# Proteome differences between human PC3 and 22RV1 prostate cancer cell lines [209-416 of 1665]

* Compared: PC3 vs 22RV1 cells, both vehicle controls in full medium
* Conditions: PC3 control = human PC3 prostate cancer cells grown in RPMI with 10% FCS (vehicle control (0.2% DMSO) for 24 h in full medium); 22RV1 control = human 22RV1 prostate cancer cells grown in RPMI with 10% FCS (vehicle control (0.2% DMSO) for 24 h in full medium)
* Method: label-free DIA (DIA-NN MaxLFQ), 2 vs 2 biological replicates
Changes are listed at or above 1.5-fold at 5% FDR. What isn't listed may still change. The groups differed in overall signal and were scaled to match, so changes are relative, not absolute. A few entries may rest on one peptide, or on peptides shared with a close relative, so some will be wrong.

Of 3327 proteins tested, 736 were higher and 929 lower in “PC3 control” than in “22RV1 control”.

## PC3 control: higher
* AP2M1 (AP-2 complex subunit mu) [Q96CW1] — 5.2-fold, 2/2 agree
* RBM12 (RNA-binding protein 12) [Q9NTZ6] — 5.2-fold, 2/2 agree
* RGS10 (Regulator of G-protein signaling 10) [O43665] — 5.2-fold, 2/2 agree
* RPL13A (Large ribosomal subunit protein uL13) [P40429] — 5.2-fold, 2/2 agree
* MAPKAPK2 (MAP kinase-activated protein kinase 2) [P49137] — 5.1-fold, 2/2 agree
* EZR (Ezrin) [P15311] — 5-fold, 2/2 agree
* USP39 (Ubiquitin carboxyl-terminal hydrolase 39) [Q53GS9] — 5-fold, 2/2 agree
* NSF (Vesicle-fusing ATPase) [P46459] — 4.9-fold, 2/2 agree
* MYO1B (Unconventional myosin-Ib) [O43795] — 4.9-fold, 2/2 agree
* EMC2 (ER membrane protein complex subunit 2) [Q15006] — 4.9-fold, 2/2 agree
* FLNB (Filamin-B) [O75369] — 4.9-fold, 2/2 agree
* SPATS2L (SPATS2-like protein) [Q9NUQ6] — 4.9-fold, 2/2 agree
* CRYZ (Quinone oxidoreductase) [Q08257] — 4.9-fold, 2/2 agree
* NIBAN2 (Protein Niban 2) [Q96TA1] — 4.8-fold, 2/2 agree
* GPD1L (Glycerol-3-phosphate dehydrogenase 1-like protein) [Q8N335] — 4.8-fold, 2/2 agree
* CORO1C (Coronin-1C) [Q9ULV4] — 4.7-fold, 2/2 agree
* FSCN1 (Fascin) [Q16658] — 4.7-fold, 2/2 agree
* UBA6 (Ubiquitin-like modifier-activating enzyme 6) [A0AVT1] — 4.7-fold, 2/2 agree
* SEC23A (Protein transport protein Sec23A) [Q15436] — 4.7-fold, 2/2 agree
* NRBF2 (Nuclear receptor-binding factor 2) [Q96F24] — 4.7-fold, 2/2 agree
* CCDC6 (Coiled-coil domain-containing protein 6) [Q16204] — 4.6-fold, 2/2 agree
* RDX (Radixin) [P35241] — 4.6-fold, 2/2 agree
* SNX6 (Sorting nexin-6) [Q9UNH7] — 4.6-fold, 2/2 agree
* SPAG9 (C-Jun-amino-terminal kinase-interacting protein 4) [O60271] — 4.6-fold, 2/2 agree
* DLGAP5 (Disks large-associated protein 5) [Q15398] — 4.6-fold, 2/2 agree
* HSD17B12 (Very-long-chain 3-oxoacyl-CoA reductase) [Q53GQ0] — 4.5-fold, 2/2 agree
* OLA1 (Obg-like ATPase 1) [Q9NTK5] — 4.5-fold, 2/2 agree
* RRP1B (Ribosomal RNA processing protein 1 homolog B) [Q14684] — 4.5-fold, 2/2 agree
* SH3BGRL3 (SH3 domain-binding glutamic acid-rich-like protein 3) [Q9H299] — 4.4-fold, 2/2 agree
* ITGB1 (Integrin beta-1) [P05556] — 4.4-fold, 2/2 agree
* HSP90AB1 (Heat shock protein HSP 90-beta) [P08238] — 4.4-fold, 2/2 agree
* EEF1D (Elongation factor 1-delta) [P29692] — 4.4-fold, 2/2 agree
* STT3A (Dolichyl-diphosphooligosaccharide--protein glycosyltransferase subunit STT3A) [P46977] — 4.4-fold, 2/2 agree
* ARPC1B (Actin-related protein 2/3 complex subunit 1B) [O15143] — 4.4-fold, 2/2 agree
* HK1 (Hexokinase-1) [P19367] — 4.4-fold, 2/2 agree
* UPF1 (Regulator of nonsense transcripts 1) [Q92900] — 4.4-fold, 2/2 agree
* UGP2 (UTP--glucose-1-phosphate uridylyltransferase) [Q16851] — 4.4-fold, 2/2 agree
* TRA2B (Transformer-2 protein homolog beta) [P62995] — 4.3-fold, 2/2 agree
* CAPG (Macrophage-capping protein) [P40121] — 4.3-fold, 2/2 agree
* PLEC (Plectin) [Q15149] — 4.3-fold, 2/2 agree
* ANXA6 (Annexin A6) [P08133] — 4.3-fold, 2/2 agree
* NUDC (Nuclear migration protein nudC) [Q9Y266] — 4.3-fold, 2/2 agree
* SEPTIN7 (Septin-7) [Q16181] — 4.3-fold, 2/2 agree
* PITRM1 (Presequence protease, mitochondrial) [Q5JRX3] — 4.3-fold, 2/2 agree
* ANKRD30B (Ankyrin repeat domain-containing protein 30B) [Q9BXX2] — 4.3-fold, 2/2 agree
* CAD (Multifunctional protein CAD) [P27708] — 4.2-fold, 2/2 agree
* TES (Testin) [Q9UGI8] — 4.2-fold, 2/2 agree
* STAT1 (Signal transducer and activator of transcription 1-alpha/beta) [P42224] — 4.2-fold, 2/2 agree
* TMX1 (Thioredoxin-related transmembrane protein 1) [Q9H3N1] — 4.2-fold, 2/2 agree
* PEPD (Xaa-Pro dipeptidase) [P12955] — 4.2-fold, 2/2 agree
* AP1M1 (AP-1 complex subunit mu-1) [Q9BXS5] — 4.2-fold, 2/2 agree
* PGM1 (Phosphoglucomutase-1) [P36871] — 4.1-fold, 2/2 agree
* PYGL (Glycogen phosphorylase, liver form) [P06737] — 4.1-fold, 2/2 agree
* EHD4 (EH domain-containing protein 4) [Q9H223] — 4.1-fold, 2/2 agree
* TACC1 (Transforming acidic coiled-coil-containing protein 1) [O75410] — 4.1-fold, 2/2 agree
* ILK (Scaffold protein ILK) [Q13418] — 4.1-fold, 2/2 agree
* RPS6KB2 (Ribosomal protein S6 kinase beta-2) [Q9UBS0] — 4.1-fold, 2/2 agree
* HSPA14 (Heat shock 70 kDa protein 14) [Q0VDF9] — 4-fold, 2/2 agree
* UTP18 (U3 small nucleolar RNA-associated protein 18 homolog) [Q9Y5J1] — 4-fold, 2/2 agree
* LUZP1 (Leucine zipper protein 1) [Q86V48] — 4-fold, 2/2 agree
* ABCF2 (ATP-binding cassette sub-family F member 2) [Q9UG63] — 4-fold, 2/2 agree
* ADK (Adenosine kinase) [P55263] — 4-fold, 2/2 agree
* NES (Nestin) [P48681] — 4-fold, 2/2 agree
* ARMC6 (Armadillo repeat-containing protein 6) [Q6NXE6] — 4-fold, 2/2 agree
* ARL8B (ADP-ribosylation factor-like protein 8B) [Q9NVJ2] — 4-fold, 2/2 agree
* HSP90AA1 (Heat shock protein HSP 90-alpha) [P07900] — 4-fold, 2/2 agree
* DYNC1H1 (Cytoplasmic dynein 1 heavy chain 1) [Q14204] — 4-fold, 2/2 agree
* TARS1 (Threonine--tRNA ligase 1, cytoplasmic) [P26639] — 4-fold, 2/2 agree
* SH3GLB1 (Endophilin-B1) [Q9Y371] — 4-fold, 2/2 agree
* EIF2B4 (Translation initiation factor eIF2B subunit delta) [Q9UI10] — 3.9-fold, 2/2 agree
* LMF2 (Lipase maturation factor 2) [Q9BU23] — 3.9-fold, 2/2 agree
* VMP1 (Vacuole membrane protein 1) [Q96GC9] — 3.9-fold, 2/2 agree
* H3-4 (Histone H3.1t) [Q16695] — 3.9-fold, 2/2 agree
* CYFIP1 (Cytoplasmic FMR1-interacting protein 1) [Q7L576] — 3.9-fold, 2/2 agree
* GFUS (GDP-L-fucose synthase) [Q13630] — 3.9-fold, 2/2 agree
* BZW1 (eIF5-mimic protein 2) [Q7L1Q6] — 3.8-fold, 2/2 agree
* PLRG1 (Pleiotropic regulator 1) [O43660] — 3.8-fold, 2/2 agree
* ALDH7A1 (Alpha-aminoadipic semialdehyde dehydrogenase) [P49419] — 3.8-fold, 2/2 agree
* ATAD3A (ATPase family AAA domain-containing protein 3A) [Q9NVI7] — 3.8-fold, 2/2 agree
* SUMF1 (Formylglycine-generating enzyme) [Q8NBK3] — 3.8-fold, 2/2 agree
* FLOT1 (Flotillin-1) [O75955] — 3.8-fold, 2/2 agree
* GSPT1 (Eukaryotic peptide chain release factor GTP-binding subunit ERF3A) [P15170] — 3.8-fold, 2/2 agree
* LDHA (L-lactate dehydrogenase A chain) [P00338] — 3.7-fold, 2/2 agree
* ARCN1 (Coatomer subunit delta) [P48444] — 3.7-fold, 2/2 agree
* DECR1 (2,4-dienoyl-CoA reductase [(3E)-enoyl-CoA-producing], mitochondrial) [Q16698] — 3.7-fold, 2/2 agree

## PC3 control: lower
* A1BG (Alpha-1B-glycoprotein) [P04217] — 7-fold, 2/2 agree
* PTMS (Parathymosin) [P20962] — 7-fold, 2/2 agree
* IVL (Involucrin) [P07476] — 7-fold, 2/2 agree
* SLAIN2 (SLAIN motif-containing protein 2) [Q9P270] — 6.9-fold, 2/2 agree
* CDK19 (Cyclin-dependent kinase 19) [Q9BWU1] — 6.8-fold, 2/2 agree
* ISYNA1 (Inositol-3-phosphate synthase 1) [Q9NPH2] — 6.8-fold, 2/2 agree
* MRM2 (rRNA methyltransferase 2, mitochondrial) [Q9UI43] — 6.8-fold, 2/2 agree
* BAG1 (BAG family molecular chaperone regulator 1) [Q99933] — 6.5-fold, 2/2 agree
* MRFAP1 (MORF4 family-associated protein 1) [Q9Y605] — 6.5-fold, 2/2 agree
* BRI3BP (BRI3-binding protein) [Q8WY22] — 6.5-fold, 2/2 agree
* CUEDC2 (CUE domain-containing protein 2) [Q9H467] — 6.4-fold, 2/2 agree
* PKP3 (Plakophilin-3) [Q9Y446] — 6.3-fold, 2/2 agree
* CBX5 (Chromobox protein homolog 5) [P45973] — 6.3-fold, 2/2 agree
* DHRS11 (Dehydrogenase/reductase SDR family member 11) [Q6UWP2] — 6.3-fold, 2/2 agree
* DDT (D-dopachrome decarboxylase) [P30046] — 6.3-fold, 2/2 agree
* MLF2 (Myeloid leukemia factor 2) [Q15773] — 6.2-fold, 2/2 agree
* LYSMD2 (LysM and putative peptidoglycan-binding domain-containing protein 2) [Q8IV50] — 6.2-fold, 2/2 agree
* ZNF24 (Zinc finger protein 24) [P17028] — 6.1-fold, 2/2 agree
* METTL26 (Methyltransferase-like 26) [Q96S19] — 6-fold, 2/2 agree
* DHFR (Dihydrofolate reductase) [P00374] — 5.8-fold, 2/2 agree
* CRELD1 (Protein disulfide isomerase CRELD1) [Q96HD1] — 5.8-fold, 2/2 agree
* BDH1 (D-beta-hydroxybutyrate dehydrogenase, mitochondrial) [Q02338] — 5.8-fold, 2/2 agree
* PPP3R1 (Calcineurin subunit B type 1) [P63098] — 5.8-fold, 2/2 agree
* SIGIRR (Single Ig IL-1-related receptor) [Q6IA17] — 5.8-fold, 2/2 agree
* TCEA1 (Transcription elongation factor A protein 1) [P23193] — 5.8-fold, 2/2 agree
* FIS1 (Mitochondrial fission 1 protein) [Q9Y3D6] — 5.7-fold, 2/2 agree
* HINT2 (Adenosine 5'-monophosphoramidase HINT2) [Q9BX68] — 5.7-fold, 2/2 agree
* SNCA (Alpha-synuclein) [P37840] — 5.7-fold, 2/2 agree
* CBS (Cystathionine beta-synthase) [P35520] — 5.7-fold, 2/2 agree
* SP1 (Transcription factor Sp1) [P08047] — 5.7-fold, 2/2 agree
* ECI1 (Enoyl-CoA delta isomerase 1, mitochondrial) [P42126] — 5.6-fold, 2/2 agree
* H1-10 (Histone H1.10) [Q92522] — 5.6-fold, 2/2 agree
* TMED4 (Transmembrane emp24 domain-containing protein 4) [Q7Z7H5] — 5.4-fold, 2/2 agree
* GINS3 (DNA replication complex GINS protein PSF3) [Q9BRX5] — 5.4-fold, 2/2 agree
* MAP2 (Microtubule-associated protein 2) [P11137] — 5.3-fold, 2/2 agree
* MDC1 (Mediator of DNA damage checkpoint protein 1) [Q14676] — 5.3-fold, 2/2 agree
* S100A2 (Protein S100-A2) [P29034] — 5.2-fold, 2/2 agree
* PVALB (Parvalbumin alpha) [P20472] — 5.2-fold, 2/2 agree
* FKBP5 (Peptidyl-prolyl cis-trans isomerase FKBP5) [Q13451] — 5.2-fold, 2/2 agree
* SLBP (Histone RNA hairpin-binding protein) [Q14493] — 5.2-fold, 2/2 agree
* MYEF2 (Myelin expression factor 2) [Q9P2K5] — 5.2-fold, 2/2 agree
* PAXX (Protein PAXX) [Q9BUH6] — 5.2-fold, 2/2 agree
* TIPIN (TIMELESS-interacting protein) [Q9BVW5] — 5.2-fold, 2/2 agree
* PIGR (Polymeric immunoglobulin receptor) [P01833] — 5.1-fold, 2/2 agree
* SERPINA10 (Protein Z-dependent protease inhibitor) [Q9UK55] — 5.1-fold, 2/2 agree
* TPD52L1 (Tumor protein D53) [Q16890] — 5.1-fold, 2/2 agree
* ENSA (Alpha-endosulfine) [O43768] — 5-fold, 2/2 agree
* SPINT2 (Kunitz-type protease inhibitor 2) [O43291] — 5-fold, 2/2 agree
* MACF1 (Microtubule-actin cross-linking factor 1, isoforms 1/2/3/4/5) [Q9UPN3] — 4.9-fold, 2/2 agree
* TRPT1 (tRNA 2'-phosphotransferase 1) [Q86TN4] — 4.9-fold, 2/2 agree
* TRRAP (Transformation/transcription domain-associated protein) [Q9Y4A5] — 4.9-fold, 2/2 agree
* NDUFA4 (Cytochrome c oxidase subunit NDUFA4) [O00483] — 4.9-fold, 2/2 agree
* HMGN2 (Non-histone chromosomal protein HMG-17) [P05204] — 4.8-fold, 2/2 agree
* TBCA (Tubulin-specific chaperone A) [O75347] — 4.8-fold, 2/2 agree
* RNF185 (E3 ubiquitin-protein ligase RNF185) [Q96GF1] — 4.8-fold, 2/2 agree
* SPAG7 (Sperm-associated antigen 7) [O75391] — 4.8-fold, 2/2 agree
* COBLL1 (Cordon-bleu protein-like 1) [Q53SF7] — 4.7-fold, 2/2 agree
* HAX1 (HCLS1-associated protein X-1) [O00165] — 4.7-fold, 2/2 agree
* FOXJ2 (Forkhead box protein J2) [Q9P0K8] — 4.7-fold, 2/2 agree
* FUBP1 (Far upstream element-binding protein 1) [Q96AE4] — 4.7-fold, 2/2 agree
* DECR2 (Peroxisomal 2,4-dienoyl-CoA reductase [(3E)-enoyl-CoA-producing]) [Q9NUI1] — 4.7-fold, 2/2 agree
* PEG10 (Retrotransposon-derived protein PEG10) [Q86TG7] — 4.7-fold, 2/2 agree
* HSPE1 (10 kDa heat shock protein, mitochondrial) [P61604] — 4.7-fold, 2/2 agree
* TOMM20 (Mitochondrial import receptor subunit TOM20 homolog) [Q15388] — 4.7-fold, 2/2 agree
* PTGES (Prostaglandin E synthase) [O14684] — 4.7-fold, 2/2 agree
* NABP2 (SOSS complex subunit B1) [Q9BQ15] — 4.6-fold, 2/2 agree
* EWSR1 (RNA-binding protein EWS) [Q01844] — 4.6-fold, 2/2 agree
* COX5A (Cytochrome c oxidase subunit 5A, mitochondrial) [P20674] — 4.6-fold, 2/2 agree
* TRIP11 (Thyroid receptor-interacting protein 11) [Q15643] — 4.6-fold, 2/2 agree
* P3H3 (Prolyl 3-hydroxylase 3) [Q8IVL6] — 4.5-fold, 2/2 agree
* ATP5MJ (ATP synthase F(0) complex subunit j, mitochondrial) [P56378] — 4.5-fold, 2/2 agree
* C1QBP (Complement component 1 Q subcomponent-binding protein, mitochondrial) [Q07021] — 4.5-fold, 2/2 agree
* ACBD5 (Acyl-CoA-binding domain-containing protein 5) [Q5T8D3] — 4.5-fold, 2/2 agree
* MT-CO2 (Cytochrome c oxidase subunit 2) [P00403] — 4.5-fold, 2/2 agree
* TMA7 (Translation machinery-associated protein 7) [Q9Y2S6] — 4.5-fold, 2/2 agree
* TOMM22 (Mitochondrial import receptor subunit TOM22 homolog) [Q9NS69] — 4.5-fold, 2/2 agree
* CTSH (Pro-cathepsin H) [P09668] — 4.4-fold, 2/2 agree
* HINT3 (Adenosine 5'-monophosphoramidase HINT3) [Q9NQE9] — 4.4-fold, 2/2 agree
* ACAD10 (Acyl-CoA dehydrogenase family member 10) [Q6JQN1] — 4.4-fold, 2/2 agree
* TFAP2A (Transcription factor AP-2-alpha) [P05549] — 4.4-fold, 2/2 agree
* MGST2 (Microsomal glutathione S-transferase 2) [Q99735] — 4.4-fold, 2/2 agree
* CEBPZ (CCAAT/enhancer-binding protein zeta) [Q03701] — 4.4-fold, 2/2 agree
* GGCT (Gamma-glutamylcyclotransferase) [O75223] — 4.4-fold, 2/2 agree
* MRPL11 (Large ribosomal subunit protein uL11m) [Q9Y3B7] — 4.4-fold, 2/2 agree
* ARHGEF5 (Rho guanine nucleotide exchange factor 5) [Q12774] — 4.4-fold, 2/2 agree

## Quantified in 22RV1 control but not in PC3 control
* MRPL54 (Large ribosomal subunit protein mL54) [Q6P161] — 2/2 replicates
* NPDC1 (Neural proliferation differentiation and control protein 1) [Q9NQX5] — 2/2 replicates
* RNASE7 (Ribonuclease 7) [Q9H1E1] — 2/2 replicates
* ALPL (Alkaline phosphatase, tissue-nonspecific isozyme) [P05186] — 2/2 replicates
* HSPB8 (Heat shock protein beta-8) [Q9UJY1] — 2/2 replicates
* GAS2 (Growth arrest-specific protein 2) [O43903] — 2/2 replicates
* PSAPL1 (Proactivator polypeptide-like 1) [Q6NUJ1] — 2/2 replicates
* MIX23 (Protein MIX23) [Q4VC31] — 2/2 replicates
* OGN (Mimecan) [P20774] — 2/2 replicates
* IRS2 (Insulin receptor substrate 2) [Q9Y4H2] — 2/2 replicates
* DCP1B (mRNA-decapping enzyme 1B) [Q8IZD4] — 2/2 replicates
* VIL1 (Villin-1) [P09327] — 2/2 replicates
* KLC3 (Kinesin light chain 3) [Q6P597] — 2/2 replicates
* DNM3 (Dynamin-3) [Q9UQ16] — 2/2 replicates
* CTAG2 (Cancer/testis antigen 2) [O75638] — 2/2 replicates
* FHIT (Bis(5'-adenosyl)-triphosphatase) [P49789] — 2/2 replicates
* CFC1 (Cryptic protein) [P0CG37] — 2/2 replicates
* ALDH1L2 (Mitochondrial 10-formyltetrahydrofolate dehydrogenase) [Q3SY69] — 2/2 replicates
* NDRG4 (Protein NDRG4) [Q9ULP0] — 2/2 replicates
* TP53INP2 (Tumor protein p53-inducible nuclear protein 2) [Q8IXH6] — 2/2 replicates
* SNAP91 (Clathrin coat assembly protein AP180) [O60641] — 2/2 replicates
* CTSF (Cathepsin F) [Q9UBX1] — 2/2 replicates
* TREX2 (Three prime repair exonuclease 2) [Q9BQ50] — 2/2 replicates
* PRXL2A (Peroxiredoxin-like 2A) [Q9BRX8] — 2/2 replicates
* SIL1 (Nucleotide exchange factor SIL1) [Q9H173] — 2/2 replicates
* ARPP19 (cAMP-regulated phosphoprotein 19) [P56211] — 2/2 replicates
* TDG (G/T mismatch-specific thymine DNA glycosylase) [Q13569] — 2/2 replicates
* PRB4 (Basic salivary proline-rich protein 4) [P10163] — 2/2 replicates
* CNTFR (Ciliary neurotrophic factor receptor subunit alpha) [P26992] — 2/2 replicates
* NCR3LG1 (Natural cytotoxicity triggering receptor 3 ligand 1) [Q68D85] — 2/2 replicates
* RNF6 (E3 ubiquitin-protein ligase RNF6) [Q9Y252] — 2/2 replicates
* ZNF446 (Zinc finger protein 446) [Q9NWS9] — 2/2 replicates
* CST5 (Cystatin-D) [P28325] — 2/2 replicates
* C11orf52 (Uncharacterized protein C11orf52) [Q96A22] — 2/2 replicates
* TOX3 (TOX high mobility group box family member 3) [O15405] — 2/2 replicates
* GGT7 (Glutathione hydrolase 7) [Q9UJ14] — 2/2 replicates
* KCNJ10 (ATP-sensitive inward rectifier potassium channel 10) [P78508] — 2/2 replicates
* LENG9 (Leukocyte receptor cluster member 9) [Q96B70] — 2/2 replicates